== Thromboxane A2 receptor (Tbxa2r), Mus musculus ==

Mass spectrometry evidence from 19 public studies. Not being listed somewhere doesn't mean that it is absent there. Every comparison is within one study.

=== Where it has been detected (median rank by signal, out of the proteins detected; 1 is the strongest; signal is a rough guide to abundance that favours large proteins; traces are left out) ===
• cerebral microvessels | rank 1300 of 2300 (1 study)
• kidney glomerulus | rank 2800 of 8800 (1 study)
• glomerulus | rank 2400 of 6300 (3 studies, 2400 to 4800)
• superior mesenteric artery | rank 1600 of 2400 (1 study)
• glomerular endothelial cells | rank 2300 of 4000 (1 study)
• thoracic aorta | rank 3600 of 7900 (1 study)
• CD4+ T cells | rank 4100 of 7500 (2 studies, 3600 to 4700)
• sciatic nerve | rank 4000 of 6800 (2 studies, 3500 to 4400)
• CD8+ T cells | rank 4300 of 6700 (3 studies, 3800 to 4800)
• glomeruli | rank 5300 of 9700 (1 study)
• thymus | rank 4900 of 7900 (2 studies, 4800 to 5000)

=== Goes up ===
• FOXK1 overexpression vs empty vector, non-stimulated, in primary CD4+ T cells from mice transduced with a Foxk1 vector vs primary CD4+ T cells from mice transduced with an empty vector: 1.6× (n=4)
• 4 weeks vs 1 week of age, in kidney of C57BL/6J mice: 1.7× (n=10)
• 4 weeks vs 1 week of age, in spleen of C57BL/6J mice: 1.8× (n=10)

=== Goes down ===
• CD3/CD28 activation for 24 h vs non-stimulated, empty vector, in primary CD4+ T cells from mice transduced with an empty vector: 2× (n=4)
• CD3/CD28 activation for 48 h vs non-stimulated, empty vector, in primary CD4+ T cells from mice transduced with an empty vector: 2.8× (n=4)
• Dot1l knockout vs wild type, in mouse CD8 T cells activated and expanded in culture for 8 days: 2.7× (n=4)
• CD3/CD28 stimulation for 48 h vs not stimulated, Foxk1 knockout, in CD8+ T cells from wild-type mice: 2.7× (n=4)
• smooth muscle-specific LRP1 knockout vs wild type, in superior mesenteric artery of 14-week-old mice: quantified only in wild type (n=4)

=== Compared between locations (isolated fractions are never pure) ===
• mesangial cells vs endothelial cells, in Mus musculus: 3.9× lower (n=5)
• TIS vs parental cell lysate, in Mus musculus T-cell blasts: quantified only in CD4 TIS (n=3)
• TIS vs parental cell lysate, in Mus musculus T-cell blasts: quantified only in CD8 TIS (n=3)
• exosomes vs parental cell lysate, in Mus musculus T-cell blasts: quantified only in CD8 exosomes (n=3)